## Apoo (MICOS complex subunit) in Rattus norvegicus

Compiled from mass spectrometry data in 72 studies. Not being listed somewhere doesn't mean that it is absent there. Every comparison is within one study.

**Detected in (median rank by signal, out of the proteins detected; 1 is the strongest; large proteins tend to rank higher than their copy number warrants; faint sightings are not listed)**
* cerebellar white matter — #310 of 4900 (1 study)
* cerebral cortex — #290 of 3900 (1 study)
* cerebellum molecular layer — #380 of 5100 (1 study)
* kidney tubules — #430 of 5900 (1 study)
* heart — #410 of 4200 (9 studies, middle half 330 to 660)
* right ventricle — #500 of 5300 (1 study)
* glomerulus — #560 of 6200 (1 study)
* heart left ventricle — #450 of 3300 (5 studies, 210 to 650)
* left ventricle — #620 of 5400 (1 study)
* nucleus accumbens — #780 of 5900 (2 studies, 660 to 910)
* submandibular gland — #700 of 4700 (1 study)
* left atrium — #870 of 5600 (1 study)
* right atrium — #920 of 5700 (1 study)
* kidney — #1000 of 6200 (4 studies, 330 to 1200)
* atrial cardiomyocytes — #930 of 4400 (1 study)
* plantaris muscle — #490 of 1100 (1 study)
* trigeminal ganglion — #1000 of 4800 (1 study)
* spinal dorsal horn — #620 of 1700 (1 study)
* hippocampus — #1000 of 4600 (8 studies, middle half 820 to 1800)
* neocortex — #1000 of 3300 (1 study)
* brain — #1100 of 3300 (5 studies, 750 to 1500)
* frontal cortex — #1400 of 5800 (2 studies, 970 to 1900)
* medial prefrontal cortex — #1300 of 4500 (1 study)
* medial amygdala — #1400 of 4500 (1 study)
* skeletal muscle — #1300 of 3400 (1 study)
* spinal cord — #1900 of 6700 (2 studies, 1600 to 2200)
* INS-1E cells — #2400 of 10000 (1 study)
* liver — #1600 of 3700 (7 studies, 810 to 2300)
* cultured neuronal cells — #2100 of 6300 (1 study)
* ovary — #1400 of 2400 (1 study)
* neurointermediate lobe of pituitary — #2400 of 7400 (2 studies, 2100 to 2700)
* cardiomyocyte-neuron co-culture — #1400 of 2500 (1 study)
* prostate — #1800 of 3900 (1 study)
* cortical neurons — #2200 of 4700 (1 study)
* cardiomyocytes — #2000 of 4000 (3 studies, 1100 to 2400)
* primitive heart tube — #3200 of 7100 (1 study)
* NR8383 cells — #3000 of 6000 (1 study)
* R28 cells — #2600 of 4200 (1 study)
* INS-1 cells — #3000 of 4600 (1 study)
* bone marrow mesenchymal stromal cells — #3900 of 7300 (1 study)
* heart primordium — #4900 of 7200 (1 study)

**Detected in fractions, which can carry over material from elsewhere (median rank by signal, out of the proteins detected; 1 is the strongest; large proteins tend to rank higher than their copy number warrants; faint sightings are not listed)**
* kidney, mitochondria — #120 of 810 (1 study)
* hippocampus, synaptosomes — #390 of 2100 (1 study)
* right ventricle, mitochondria — #600 of 2500 (1 study)
* striatum, membranes — #620 of 2400 (1 study)
* INS-1E cells, membranes — #1400 of 9300 (1 study)
* frontal cortex, synaptosomes — #1200 of 6700 (1 study)
* L6 myoblasts, membranes — #1700 of 6200 (1 study)

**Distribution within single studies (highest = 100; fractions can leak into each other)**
* right ventricle 100, left ventricle 82, left atrium 48, right atrium 45
* kidney 100, skeletal muscle 75, lung 15, testis 9
* fractions of INS-1E cells: membranes 100, whole 59, nucleus 29

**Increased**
* membrane-enriched fraction of rat L6 myoblast cell line differentiated into myotubes; 7-day myotubes vs undifferentiated myoblasts: 1.5x (n=3)

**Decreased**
* neonatal rat ventricular myocytes in culture; Tbx18 transduction vs GFP transduction: 1.9x (n=5)

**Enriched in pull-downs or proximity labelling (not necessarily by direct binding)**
* streptavidin pull-downs of pacSph-labelled sphingolipid-protein complexes from Sgpl1-knockout rat Ins1E cells; UV crosslinking vs no UV, after pacSph labelling: 3.1x (n=4, technical repeats)

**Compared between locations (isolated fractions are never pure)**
* Rattus norvegicus; brain vs liver: 2.2x higher (n=3)
* Rattus norvegicus; cardiac fibroblasts vs cardiomyocytes: 1.9x lower (n=3)
* Rattus norvegicus INS-1E cells; nucleus vs total lysate: 1.9x lower (n=3)
* Rattus norvegicus; kidney vs liver: 2.3x higher (n=3)
* heart tissue of rats; left atrium vs left ventricle: 1.7x lower (n=3)
* Rattus norvegicus; lung vs kidney: 7.3x lower (n=4)
* heart tissue of rats; right atrium vs right ventricle: 2.2x lower (n=3)
* Rattus norvegicus; testis vs kidney: 11x lower (n=4)